Arabidopsis thaliana ATP synthase subunit beta, chloroplastic (atpB) [P19366]

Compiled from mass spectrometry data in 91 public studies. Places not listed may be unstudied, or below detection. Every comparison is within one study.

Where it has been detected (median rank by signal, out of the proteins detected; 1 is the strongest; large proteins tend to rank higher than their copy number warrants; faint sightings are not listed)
- leaf epidermis [no. 3 of 3700 (1 study)]
- leaf epidermis (Arabidopsis thaliana with Fusarium graminearum) [no. 3 of 3600 (1 study)]
- shoot [no. 6 of 4100 (6 studies, 2 to 51)]
- leaf [no. 6 of 2300 (16 studies, middle half 4 to 10)]
- seedling (Arabidopsis thaliana with Actinacidiphila cocklensis) [no. 6 of 2400 (1 study)]
- seedling (Arabidopsis thaliana with Actinacidiphila bryophytorum) [no. 6 of 2400 (1 study)]
- seedling [no. 8 of 3800 (21 studies, middle half 4 to 16)]
- rosette [no. 7 of 2500 (5 studies, 2 to 11)]
- whole plant [no. 11 of 4600 (5 studies, 4 to 77)]
- leaf trichomes [no. 150 of 940 (1 study)]
- cell suspension culture [no. 350 of 4800 (1 study)]
- dry seed [no. 280 of 2800 (1 study)]
- seed [no. 260 of 1400 (3 studies, 140 to 720)]
- cultured cells [no. 480 of 3500 (3 studies, 390 to 3100)]
- embryo [no. 360 of 1900 (1 study)]
- mature pollen [no. 620 of 3700 (1 study)]
- root [no. 1000 of 5700 (6 studies, 54 to 4200)]
- phyllosphere (Methylobacterium extorquens with Arabidopsis thaliana) [no. 770 of 2200 (1 study)]

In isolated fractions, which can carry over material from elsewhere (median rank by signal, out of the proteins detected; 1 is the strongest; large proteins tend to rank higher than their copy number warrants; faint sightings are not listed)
- leaf, chloroplasts [no. 1 of 1400 (1 study)]
- shoot, thylakoids [no. 2 of 2600 (1 study)]
- thylakoid, stroma lamellae [no. 1 of 410 (1 study)]
- leaf, soluble fraction [no. 2 of 2000 (2 studies, 2 to 3)]
- chloroplasts [no. 2 of 2000 (2 studies, 2 to 3)]
- leaf, plasmodesmata [no. 1 of 150 (1 study)]
- leaf, thylakoid BN-PAGE band 3 [no. 2 of 380 (1 study)]
- leaf, cell wall [no. 7 of 2300 (1 study)]
- thylakoid, grana [no. 3 of 240 (1 study)]
- leaf, membranes [no. 10 of 2000 (2 studies, 7 to 13)]
- leaf, ammonium sulfate fraction [no. 9 of 1300 (1 study)]
- leaf, thylakoid membranes [no. 11 of 1100 (3 studies, 1 to 14)]
- leaf, thylakoid BN-PAGE band 2 [no. 10 of 440 (1 study)]
- leaf, thylakoid BN-PAGE band 1 [no. 12 of 460 (1 study)]
- hypocotyl, membranes [no. 18 of 910 (1 study)]
- leaf nuclei, nuclear extract [no. 24 of 1600 (1 study)]
- cotyledon, soluble fraction [no. 27 of 1800 (1 study)]
- inflorescence, nuclei-enriched extract [no. 36 of 3200 (1 study)]
- leaf, endogenous peptides [no. 19 of 210 (1 study)]
- seed, polysomes [no. 120 of 5300 (1 study)]
- leaf, Golgi apparatus [no. 62 of 730 (1 study)]
- seed, monosomes [no. 230 of 6300 (1 study)]
- hypocotyl, cytosol [no. 210 of 2900 (1 study)]
- leaf apoplast, apoplastic fluid (Arabidopsis thaliana with Albugo laibachii) [no. 270 of 2000 (1 study)]
- leaf apoplast, apoplastic fluid [no. 270 of 1800 (1 study)]
- cultured cells, clathrin-coated vesicles [no. 450 of 3400 (1 study)]
- leaf apoplast, apoplastic fluid (Arabidopsis thaliana with Albugo candida) [no. 550 of 2000 (1 study)]

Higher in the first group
- YFP-AFP2 overexpression vs Col-0 wild type [dry seeds of Arabidopsis thaliana]: 1.9x (n=3)
- YFP-AFP2 overexpression vs dwa1 dwa2 double mutant, both in dwa1 dwa2 background [dry seeds of Arabidopsis thaliana]: 3.1x (n=3)
- top1top2 double knockout vs wild type Col-0 [endogenous peptides extracted from leaves of 6-week-old Arabidopsis thaliana plants]: 2.9x (n=3)
- 48 h vs 26 h after imbibition [seeds of Arabidopsis thaliana Col-0]: 24x (n=3)
- 72 h vs 48 h after imbibition [seeds of Arabidopsis thaliana Col-0]: 4.6x (n=3)
- 12 h white light vs 0 h (etiolated) [whole seedlings of Arabidopsis thaliana Col-0 grown 3 days in the dark]: 2x (n=3)
- 24 h white light vs 0 h (etiolated) [whole seedlings of Arabidopsis thaliana Col-0 grown 3 days in the dark]: 6.9x (n=3)
- 48 h white light vs 0 h (etiolated) [whole seedlings of Arabidopsis thaliana Col-0 grown 3 days in the dark]: 15x (n=3)
- 72 h white light vs 0 h (etiolated) [whole seedlings of Arabidopsis thaliana Col-0 grown 3 days in the dark]: 23x (n=3)
- 96 h white light vs 0 h (etiolated) [whole seedlings of Arabidopsis thaliana Col-0 grown 3 days in the dark]: 25x (n=3)
- light-grown vs dark-grown [Arabidopsis thaliana cell suspension cultures]: 2.5x (n=4)

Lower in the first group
- simultaneous copper and iron deficiency vs control [rosette leaves of hydroponically grown Arabidopsis thaliana Col-0 plants]: 1.6x (n=4)
- G. diazotrophicus PAL5 volatiles (21 days) vs no volatiles [roots of Arabidopsis thaliana seedlings]: 2.2x (n=3)
- gun1-101 clpc1 double mutant (20 days) vs wild type (11 days) [seedlings of Arabidopsis thaliana Col-0]: 3.5x (n=3)
- bpg2-2 mutant vs wild type [3-day-old Arabidopsis thaliana seedlings]: 3.3x (n=3)
- heterozygous uS10c deletion vs wild type [3-day-old Arabidopsis thaliana seedlings]: 1.5x (n=3)
- bpg2 mutant with heterozygous uS10c deletion vs wild type [3-day-old Arabidopsis thaliana seedlings]: 7.5x (n=3)
- 150 mM NaCl for 2 days vs untreated, in Col-0 [seedlings of Arabidopsis thaliana Col-0]: 2.2x (n=3)
- lincomycin vs untreated, in Col-0 [6-day-old Arabidopsis thaliana Col-0 seedlings]: 140x (n=3)
- lincomycin vs untreated, in gun1-102 mutant [6-day-old Arabidopsis thaliana gun1-102 mutant seedlings]: 83x (n=3)
- var1-1 mutant vs wild type, under cold stress at 12 °C [whole Arabidopsis thaliana plants]: 12x (n=3)
- nitrogen starvation vs control with nitrogen [Arabidopsis thaliana Col-0 plants]: 1.6x (n=4)
- nitrogen starvation vs control with nitrogen, in atg5 knockout [Arabidopsis thaliana plants]: 2.5x (n=4)
- nitrogen starvation vs control with nitrogen, in atg7 knockout [Arabidopsis thaliana plants]: 2.1x (n=4)
- nitrogen starvation vs control with nitrogen, in atg8 nine-gene mutant [Arabidopsis thaliana plants]: 2.6x (n=4)

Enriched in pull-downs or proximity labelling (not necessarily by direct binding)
- YFP-PAD4 pull-down vs YFP alone [GFP-trap pull-downs from rosette leaves of Arabidopsis thaliana 6 h after Pf0-1 avrRps4 infiltration]: 3.4x (n=4)
- SAG101-YFP pull-down vs YFP alone [GFP-trap pull-downs from rosette leaves of Arabidopsis thaliana 6 h after Pf0-1 avrRps4 infiltration]: 5.2x (n=4)
- CASP1-TurboID vs plasma membrane TurboID (SYP122) [streptavidin pull-downs from roots of Arabidopsis thaliana seedlings fed biotin]: quantified only in CASP1-TurboID (n=3)
- TPLATE-SWM-GFP pull-down vs Col-0 control [anti-GFP pull-downs from 4-day-old Arabidopsis thaliana seedlings]: 7.1x (n=3)
- Turbo-FMT pull-down vs Turbo-YFP pull-down [streptavidin pull-downs of biotinylated proteins from Arabidopsis thaliana seedlings]: 2.2x (n=3)

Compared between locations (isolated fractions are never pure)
- purified trichomes vs trichome-depleted leaf [Arabidopsis thaliana]: 59x lower (n=4)